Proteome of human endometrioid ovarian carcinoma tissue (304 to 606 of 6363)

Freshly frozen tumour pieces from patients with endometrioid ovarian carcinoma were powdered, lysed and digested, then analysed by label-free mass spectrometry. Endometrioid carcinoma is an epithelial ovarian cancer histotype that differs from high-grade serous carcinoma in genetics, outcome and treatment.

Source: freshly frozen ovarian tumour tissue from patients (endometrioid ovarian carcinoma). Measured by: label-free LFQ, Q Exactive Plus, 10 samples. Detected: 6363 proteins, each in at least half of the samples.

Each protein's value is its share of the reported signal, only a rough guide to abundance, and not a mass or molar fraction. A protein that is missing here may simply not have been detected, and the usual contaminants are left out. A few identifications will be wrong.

rank	gene_name	protein_name	abundance (%)	seen_in
304	RPL5	Large ribosomal subunit protein uL18	0.06	10/10
305	PGM1	Phosphoglucomutase-1	0.06	10/10
306	ASRGL1	Isoaspartyl peptidase/L-asparaginase	0.06	10/10
307	TCP1	T-complex protein 1 subunit alpha	0.06	10/10
308	EIF5A/EIF5AL1	Eukaryotic translation initiation factor 5A-1	0.06	10/10
309	HK1	Hexokinase-1	0.06	10/10
310	LTA4H	Leukotriene A-4 hydrolase	0.059	10/10
311	RPS13	Small ribosomal subunit protein uS15	0.059	10/10
312	AGR2	Anterior gradient protein 2 homolog	0.059	10/10
313	PCBP2	Poly(rC)-binding protein 2	0.059	10/10
314	RPS8	Small ribosomal subunit protein eS8	0.059	10/10
315	ANP32A	Acidic leucine-rich nuclear phosphoprotein 32 family member A	0.059	10/10
316	CAPZB	F-actin-capping protein subunit beta	0.058	10/10
317	SSB	Lupus La protein	0.058	10/10
318	UGDH	UDP-glucose 6-dehydrogenase	0.058	10/10
319	DDX1	ATP-dependent RNA helicase DDX1	0.057	10/10
320	TUBB8/TUBB8B	Tubulin beta-8 chain	0.057	10/10
321	SERPINB1	Leukocyte elastase inhibitor	0.057	10/10
322	ECHS1	Enoyl-CoA hydratase, mitochondrial	0.056	10/10
323	HSPA6/HSPA7	Heat shock 70 kDa protein 6	0.055	10/10
324	COPB1	Coatomer subunit beta	0.054	10/10
325	VDAC2	Non-selective voltage-gated ion channel VDAC2	0.054	10/10
326	PDCD6IP	Programmed cell death 6-interacting protein	0.054	10/10
327	RAB1A	Ras-related protein Rab-1A	0.054	10/10
328	HADH	Hydroxyacyl-coenzyme A dehydrogenase, mitochondrial	0.054	10/10
329	CCT6A	T-complex protein 1 subunit zeta	0.054	10/10
330	A1BG	Alpha-1B-glycoprotein	0.054	10/10
331	UGGT1	UDP-glucose:glycoprotein glucosyltransferase 1	0.054	10/10
332	TXN	Thioredoxin	0.054	10/10
333	PRPF8	Pre-mRNA-processing-splicing factor 8	0.053	10/10
334	CS	Citrate synthase, mitochondrial	0.053	10/10
335	EEF1D	Elongation factor 1-delta	0.053	10/10
336	H2BC17	Histone H2B type 1-O	0.053	10/10
337	AHSA1	Activator of 90 kDa heat shock protein ATPase homolog 1	0.053	10/10
338	CRYZ	Quinone oxidoreductase	0.053	10/10
339	AP2B1	AP-2 complex subunit beta	0.052	10/10
340	COPG1	Coatomer subunit gamma-1	0.052	10/10
341	CAPN1	Calpain-1 catalytic subunit	0.052	10/10
342	RPS18	Small ribosomal subunit protein uS13	0.052	10/10
343	ARHGDIA	Rho GDP-dissociation inhibitor 1	0.052	10/10
344	PSME2	Proteasome activator complex subunit 2	0.052	10/10
345	PFKL	ATP-dependent 6-phosphofructokinase, liver type	0.051	10/10
346	MYOF	Myoferlin	0.051	10/10
347	ARPC1B	Actin-related protein 2/3 complex subunit 1B	0.051	10/10
348	SERBP1	SERPINE1 mRNA-binding protein 1	0.051	10/10
349	RPL10A	Large ribosomal subunit protein uL1	0.05	10/10
350	ACADVL	Very long-chain specific acyl-CoA dehydrogenase, mitochondrial	0.05	10/10
351	TNC	Tenascin	0.05	10/10
352	RHOA	Transforming protein RhoA	0.05	10/10
353	RPS11	Small ribosomal subunit protein uS17	0.05	10/10
354	RPS16	Small ribosomal subunit protein uS9	0.05	10/10
355	CYB5R3	NADH-cytochrome b5 reductase 3	0.05	10/10
356	GNAI2	Guanine nucleotide-binding protein G(i) subunit alpha-2	0.049	10/10
357	HADHB	Trifunctional enzyme subunit beta, mitochondrial	0.049	10/10
358	GOT2	Aspartate aminotransferase, mitochondrial	0.049	10/10
359	PFKP	ATP-dependent 6-phosphofructokinase, platelet type	0.049	10/10
360	HSD17B10	3-hydroxyacyl-CoA dehydrogenase type-2	0.049	10/10
361	RPL8	Large ribosomal subunit protein uL2	0.049	10/10
362	UQCRC1	Cytochrome b-c1 complex subunit 1, mitochondrial	0.049	10/10
363	CCT7	T-complex protein 1 subunit eta	0.048	10/10
364	RPL18	Large ribosomal subunit protein eL18	0.048	10/10
365	LASP1	LIM and SH3 domain protein 1	0.048	10/10
366	THBS1	Thrombospondin-1	0.048	10/10
367	PABPC1	Polyadenylate-binding protein 1	0.048	10/10
368	RPS5	Small ribosomal subunit protein uS7	0.047	10/10
369	HBD	Hemoglobin subunit delta	0.046	10/10
370	RPS19	Small ribosomal subunit protein eS19	0.046	10/10
371	TPM2	Tropomyosin beta chain	0.046	10/10
372	EIF3A	Eukaryotic translation initiation factor 3 subunit A	0.046	10/10
373	RPL27	Large ribosomal subunit protein eL27	0.046	10/10
374	NPEPPS	Puromycin-sensitive aminopeptidase	0.046	10/10
375	ALDH6A1	Methylmalonate-semialdehyde/malonate-semialdehyde dehydrogenase [acylating], mitochondrial	0.045	10/10
376	ACTR2	Actin-related protein 2	0.045	10/10
377	DARS1	Aspartate--tRNA ligase, cytoplasmic	0.045	10/10
378	HLA-DRA	HLA class II histocompatibility antigen, DR alpha chain	0.045	10/10
379	FABP5	Fatty acid-binding protein 5	0.045	10/10
380	UQCRC2	Cytochrome b-c1 complex subunit 2, mitochondrial	0.045	10/10
381	IMMT	MICOS complex subunit MIC60	0.045	10/10
382	RPS12	Small ribosomal subunit protein eS12	0.045	10/10
383	HNRNPF	Heterogeneous nuclear ribonucleoprotein F	0.045	10/10
384	LAMB1	Laminin subunit beta-1	0.045	10/10
385	ALDH2	Aldehyde dehydrogenase, mitochondrial	0.044	10/10
386	ERP44	Endoplasmic reticulum resident protein 44	0.044	10/10
387	XPO1	Exportin-1	0.044	10/10
388	SNRNP200	U5 small nuclear ribonucleoprotein 200 kDa helicase	0.044	10/10
389	F2	Prothrombin	0.044	10/10
390	VTN	Vitronectin	0.043	10/10
391	SEPTIN2	Septin-2	0.043	10/10
392	RTCB	RNA-splicing ligase RtcB homolog	0.043	10/10
393	KTN1	Kinectin	0.043	10/10
394	PSMD2	26S proteasome non-ATPase regulatory subunit 2	0.043	10/10
395	ITIH1	Inter-alpha-trypsin inhibitor heavy chain H1	0.043	10/10
396	ARF1/ARF3	ADP-ribosylation factor 1	0.043	10/10
397	HP1BP3	Heterochromatin protein 1-binding protein 3	0.043	10/10
398	ARCN1	Coatomer subunit delta	0.043	10/10
399	GLUD1	Glutamate dehydrogenase 1, mitochondrial	0.042	10/10
400	DPYSL2	Dihydropyrimidinase-related protein 2	0.042	10/10
401	CNPY2	Protein canopy homolog 2	0.042	10/10
402	FUS	RNA-binding protein FUS	0.042	10/10
403	NID2	Nidogen-2	0.042	10/10
404	YWHAG	14-3-3 protein gamma	0.042	10/10
405	PSMA7	Proteasome subunit alpha type-7	0.042	10/10
406	WARS1	Tryptophan--tRNA ligase, cytoplasmic	0.042	10/10
407	PPP1CA	Serine/threonine-protein phosphatase PP1-alpha catalytic subunit	0.042	10/10
408	COPB2	Coatomer subunit beta'	0.042	10/10
409	ILF2	Interleukin enhancer-binding factor 2	0.042	10/10
410	MTHFD1	C-1-tetrahydrofolate synthase, cytoplasmic	0.042	10/10
411	PTGES3	Prostaglandin E synthase 3	0.041	10/10
412	PLIN3	Perilipin-3	0.041	10/10
413	AIFM1	Apoptosis-inducing factor 1, mitochondrial	0.041	10/10
414	STAT1	Signal transducer and activator of transcription 1-alpha/beta	0.041	10/10
415	PA2G4	Proliferation-associated protein 2G4	0.041	10/10
416	CDC42	Cell division control protein 42 homolog	0.041	10/10
417	RAB7A	Ras-related protein Rab-7a	0.041	10/10
418	CAT	Catalase	0.041	10/10
419	ALDH7A1	Alpha-aminoadipic semialdehyde dehydrogenase	0.041	10/10
420	LCN2	Neutrophil gelatinase-associated lipocalin	0.04	10/10
421	GNB1	Guanine nucleotide-binding protein G(I)/G(S)/G(T) subunit beta-1	0.04	10/10
422	NAMPT	Nicotinamide phosphoribosyltransferase	0.04	10/10
423	RPL23A	Large ribosomal subunit protein uL23	0.04	10/10
424	DECR1	2,4-dienoyl-CoA reductase [(3E)-enoyl-CoA-producing], mitochondrial	0.04	10/10
425	CRIP2	Cysteine-rich protein 2	0.04	10/10
426	ITIH4	Inter-alpha-trypsin inhibitor heavy chain H4	0.039	10/10
427	BCAP31	B-cell receptor-associated protein 31	0.039	10/10
428	SF3B1	Splicing factor 3B subunit 1	0.039	10/10
429	COL18A1	Collagen alpha-1(XVIII) chain	0.039	10/10
430	HLA-A	HLA class I histocompatibility antigen, A alpha chain	0.039	10/10
431	TMED10	Transmembrane emp24 domain-containing protein 10	0.039	10/10
432	CAPNS1	Calpain small subunit 1	0.039	10/10
433	PRELP	Prolargin	0.039	10/10
434	ITIH2	Inter-alpha-trypsin inhibitor heavy chain H2	0.039	10/10
435	RPL10	Large ribosomal subunit protein uL16	0.039	10/10
436	FUBP1	Far upstream element-binding protein 1	0.039	10/10
437	CTNND1	Catenin delta-1	0.038	10/10
438	RPL11	Large ribosomal subunit protein uL5	0.038	10/10
439	ALDH1A1	Aldehyde dehydrogenase 1A1	0.038	10/10
440	RPL12	Large ribosomal subunit protein uL11	0.038	10/10
441	SAMHD1	Deoxynucleoside triphosphate triphosphohydrolase SAMHD1	0.038	10/10
442	TGM2	Protein-glutamine gamma-glutamyltransferase 2	0.038	10/10
443	SLC25A29	Mitochondrial basic amino acids transporter	0.038	10/10
444	HNRNPUL2	Heterogeneous nuclear ribonucleoprotein U-like protein 2	0.038	10/10
445	ATPAF1	ATP synthase mitochondrial F1 complex assembly factor 1	0.038	10/10
446	RAB11B/RAB11A	Ras-related protein Rab-11B	0.038	10/10
447	SORD	Sorbitol dehydrogenase	0.038	10/10
448	RPL21	Large ribosomal subunit protein eL21	0.038	10/10
449	HUWE1	E3 ubiquitin-protein ligase HUWE1	0.038	10/10
450	USP5	Ubiquitin carboxyl-terminal hydrolase 5	0.037	10/10
451	RPL23	Large ribosomal subunit protein uL14	0.037	10/10
452	CAPG	Macrophage-capping protein	0.037	10/10
453	RPL9	Large ribosomal subunit protein uL6	0.037	10/10
454	NANS	N-acetylneuraminate-9-phosphate synthase	0.037	10/10
455	RPL14	Large ribosomal subunit protein eL14	0.037	10/10
456	PSMA6	Proteasome subunit alpha type-6	0.037	10/10
457	RPL15	Large ribosomal subunit protein eL15	0.037	10/10
458	GSTO1	Glutathione S-transferase omega-1	0.037	10/10
459	ERP29	Endoplasmic reticulum resident protein 29	0.037	10/10
460	VPS35	Vacuolar protein sorting-associated protein 35	0.037	10/10
461	PSMB1	Proteasome subunit beta type-1	0.037	10/10
462	RAB14	Ras-related protein Rab-14	0.037	10/10
463	RBP1	Retinol-binding protein 1	0.037	10/10
464	EEA1	Early endosome antigen 1	0.037	10/10
465	IGHM	Immunoglobulin heavy constant mu	0.037	10/10
466	APOA2	Apolipoprotein A-II	0.037	10/10
467	HINT1	Adenosine 5'-monophosphoramidase HINT1	0.037	10/10
468	CYCS	Cytochrome c	0.037	10/10
469	CBR1	Carbonyl reductase [NADPH] 1	0.036	10/10
470	DCN	Decorin	0.036	10/10
471	IARS1	Isoleucine--tRNA ligase, cytoplasmic	0.036	10/10
472	APOA4	Apolipoprotein A-IV	0.036	10/10
473	CTTN	Src substrate cortactin	0.036	10/10
474	RAP1B	Ras-related protein Rap-1b	0.036	10/10
475	HDLBP	Vigilin	0.036	10/10
476	ST13/ST13P5	Hsc70-interacting protein	0.036	10/10
477	RPL30	Large ribosomal subunit protein eL30	0.036	10/10
478	DDOST	Dolichyl-diphosphooligosaccharide--protein glycosyltransferase 48 kDa subunit	0.036	10/10
479	KNG1	Kininogen-1	0.035	10/10
480	MT-CO2	Cytochrome c oxidase subunit 2	0.035	10/10
481	SRSF3	Serine/arginine-rich splicing factor 3	0.035	10/10
482	RPL13	Large ribosomal subunit protein eL13	0.035	10/10
483	YBX1	Y-box-binding protein 1	0.035	10/10
484	RPL32	Large ribosomal subunit protein eL32	0.035	10/10
485	GCN1	Stalled ribosome sensor GCN1	0.035	10/10
486	PNP	Purine nucleoside phosphorylase	0.035	10/10
487	MACROH2A2	Core histone macro-H2A.2	0.035	10/10
488	YWHAH	14-3-3 protein eta	0.035	10/10
489	UGP2	UTP--glucose-1-phosphate uridylyltransferase	0.035	10/10
490	PSMA1	Proteasome subunit alpha type-1	0.035	10/10
491	GSTK1	Glutathione S-transferase kappa 1	0.035	10/10
492	ARPC3	Actin-related protein 2/3 complex subunit 3	0.035	10/10
493	NARS1	Asparagine--tRNA ligase, cytoplasmic	0.035	10/10
494	RPS6	Small ribosomal subunit protein eS6	0.034	10/10
495	PPA2	Inorganic pyrophosphatase 2, mitochondrial	0.034	10/10
496	LRRC59	Leucine-rich repeat-containing protein 59	0.034	10/10
497	TRIM3	Tripartite motif-containing protein 3	0.034	8/10
498	SEC31A	Protein transport protein Sec31A	0.034	10/10
499	ORM2	Alpha-1-acid glycoprotein 2	0.034	10/10
500	ATP5PB	ATP synthase peripheral stalk subunit b, mitochondrial	0.034	10/10
501	VDAC3	Non-selective voltage-gated ion channel VDAC3	0.034	10/10
502	PYGB	Glycogen phosphorylase, brain form	0.034	10/10
503	CA1	Carbonic anhydrase 1	0.034	10/10
504	RTN4	Reticulon-4	0.034	10/10
505	LAMA5	Laminin subunit alpha-5	0.034	10/10
506	SEPTIN9	Septin-9	0.034	10/10
507	RPLP1	Large ribosomal subunit protein P1	0.034	10/10
508	TPP1	Tripeptidyl-peptidase 1	0.033	10/10
509	CKB	Creatine kinase B-type	0.033	10/10
510	CALU	Calumenin	0.033	10/10
511	ANXA11	Annexin A11	0.033	10/10
512	NOP58	Nucleolar protein 58	0.033	10/10
513	PGM2	Phosphopentomutase	0.033	10/10
514	RPL27A	Large ribosomal subunit protein uL15	0.033	10/10
515	PRDX4	Peroxiredoxin-4	0.033	10/10
516	COX4I1	Cytochrome c oxidase subunit 4 isoform 1, mitochondrial	0.033	10/10
517	SYNCRIP	Heterogeneous nuclear ribonucleoprotein Q	0.033	10/10
518	RPL17	Large ribosomal subunit protein uL22	0.033	10/10
519	EIF4G1	Eukaryotic translation initiation factor 4 gamma 1	0.033	10/10
520	AK2	Adenylate kinase 2, mitochondrial	0.033	10/10
521	HSD17B4	Peroxisomal multifunctional enzyme type 2	0.033	10/10
522	POSTN	Periostin	0.033	10/10
523	UBE2N	Ubiquitin-conjugating enzyme E2 N	0.032	10/10
524	MYO6	Unconventional myosin-VI	0.032	10/10
525	CSRP1	Cysteine and glycine-rich protein 1	0.032	10/10
526	CAPN2	Calpain-2 catalytic subunit	0.032	10/10
527	DHX15	ATP-dependent RNA helicase DHX15	0.032	10/10
528	ATP5PO	ATP synthase peripheral stalk subunit OSCP, mitochondrial	0.032	10/10
529	DDB1	DNA damage-binding protein 1	0.032	10/10
530	VARS1	Valine--tRNA ligase	0.032	10/10
531	ERO1A	ERO1-like protein alpha	0.032	10/10
532	RPL22	Large ribosomal subunit protein eL22	0.032	10/10
533	KHDRBS1	KH domain-containing, RNA-binding, signal transduction-associated protein 1	0.032	10/10
534	RNPEP	Aminopeptidase B	0.032	10/10
535	NOP56	Nucleolar protein 56	0.032	10/10
536	EIF3C/EIF3CL	Eukaryotic translation initiation factor 3 subunit C	0.032	10/10
537	ACLY	ATP-citrate synthase	0.031	10/10
538	OLA1	Obg-like ATPase 1	0.031	10/10
539	ACSL5	Long-chain-fatty-acid--CoA ligase 5	0.031	10/10
540	C4BPA	C4b-binding protein alpha chain	0.031	10/10
541	CCAR2	Cell cycle and apoptosis regulator protein 2	0.031	10/10
542	CNN3	Calponin-3	0.031	10/10
543	RAB2A	Ras-related protein Rab-2A	0.031	10/10
544	VAT1	Synaptic vesicle membrane protein VAT-1 homolog	0.031	10/10
545	ARHGAP1	Rho GTPase-activating protein 1	0.031	10/10
546	COTL1	Coactosin-like protein	0.031	10/10
547	CYB5R1	NADH-cytochrome b5 reductase 1	0.031	10/10
548	RUVBL2	RuvB-like 2	0.031	10/10
549	SF3B3	Splicing factor 3B subunit 3	0.031	10/10
550	G6PD	Glucose-6-phosphate 1-dehydrogenase	0.031	10/10
551	CD9	CD9 antigen	0.031	10/10
552	PSMA4	Proteasome subunit alpha type-4	0.031	10/10
553	RPS20	Small ribosomal subunit protein uS10	0.03	10/10
554	LMAN2	Vesicular integral-membrane protein VIP36	0.03	10/10
555	RARS1	Arginine--tRNA ligase, cytoplasmic	0.03	10/10
556	NNT	NAD(P) transhydrogenase, mitochondrial	0.03	10/10
557	MYH14	Myosin-14	0.03	10/10
558	GPX1	Glutathione peroxidase 1	0.03	10/10
559	ASAH1	Acid ceramidase	0.03	10/10
560	ERAP1	Endoplasmic reticulum aminopeptidase 1	0.03	10/10
561	QARS1	Glutamine--tRNA ligase	0.03	10/10
562	RPS15A	Small ribosomal subunit protein uS8	0.03	10/10
563	PSMA5	Proteasome subunit alpha type-5	0.03	10/10
564	SEPTIN7	Septin-7	0.03	10/10
565	ITGB1	Integrin beta-1	0.03	10/10
566	ANXA3	Annexin A3	0.03	10/10
567	DLD	Dihydrolipoyl dehydrogenase, mitochondrial	0.03	10/10
568	KHSRP	Far upstream element-binding protein 2	0.03	10/10
569	KRI1	Protein KRI1 homolog	0.029	10/10
570	PLS3	Plastin-3	0.029	10/10
571	SERPINF1	Pigment epithelium-derived factor	0.029	10/10
572	MPO	Myeloperoxidase	0.029	10/10
573	ATP5F1C	ATP synthase F(1) complex subunit gamma, mitochondrial	0.029	10/10
574	EIF2S3/EIF2S3B	Eukaryotic translation initiation factor 2 subunit 3	0.029	10/10
575	ARPC4	Actin-related protein 2/3 complex subunit 4	0.029	10/10
576	RAB6A	Ras-related protein Rab-6A	0.029	10/10
577	GLG1	Golgi apparatus protein 1	0.029	10/10
578	CAPZA2	F-actin-capping protein subunit alpha-2	0.029	10/10
579	C9	Complement component C9	0.029	10/10
580	AKR1B1	Aldo-keto reductase family 1 member B1	0.029	10/10
581	PSMD1	26S proteasome non-ATPase regulatory subunit 1	0.029	10/10
582	EIF4A3	Eukaryotic initiation factor 4A-III	0.029	10/10
583	TPM4	Tropomyosin alpha-4 chain	0.029	10/10
584	RPL28	Large ribosomal subunit protein eL28	0.029	10/10
585	MAP4	Microtubule-associated protein 4	0.029	10/10
586	NDUFS1	NADH-ubiquinone oxidoreductase 75 kDa subunit, mitochondrial	0.029	10/10
587	SRSF1	Serine/arginine-rich splicing factor 1	0.029	10/10
588	MYO1C	Unconventional myosin-Ic	0.029	10/10
589	CORO1B	Coronin-1B	0.029	10/10
590	RPL31	Large ribosomal subunit protein eL31	0.029	10/10
591	PAICS	Bifunctional phosphoribosylaminoimidazole carboxylase/phosphoribosylaminoimidazole succinocarboxamide synthetase	0.029	10/10
592	ATP6V1A	V-type proton ATPase catalytic subunit A	0.028	10/10
593	NIBAN2	Protein Niban 2	0.028	10/10
594	VCAN	Versican core protein	0.028	10/10
595	DPP3	Dipeptidyl peptidase 3	0.028	10/10
596	ERLIN2	Erlin-2	0.028	10/10
597	KIF5B	Kinesin-1 heavy chain	0.028	10/10
598	SLC25A13	Electrogenic aspartate/glutamate antiporter SLC25A13, mitochondrial	0.028	10/10
599	DDX3X/DDX3Y	ATP-dependent RNA helicase DDX3X	0.028	10/10
600	SDHA	Succinate dehydrogenase [ubiquinone] flavoprotein subunit, mitochondrial	0.028	10/10
601	GGH	Gamma-glutamyl hydrolase	0.028	10/10
602	FKBP1A	Peptidyl-prolyl cis-trans isomerase FKBP1A	0.028	10/10
603	SLC25A24	Mitochondrial adenyl nucleotide antiporter SLC25A24	0.027	10/10
604	GFPT1	Glutamine--fructose-6-phosphate aminotransferase [isomerizing] 1	0.027	10/10
605	AARS1	Alanine--tRNA ligase, cytoplasmic	0.027	10/10
606	LRP1	Prolow-density lipoprotein receptor-related protein 1	0.027	10/10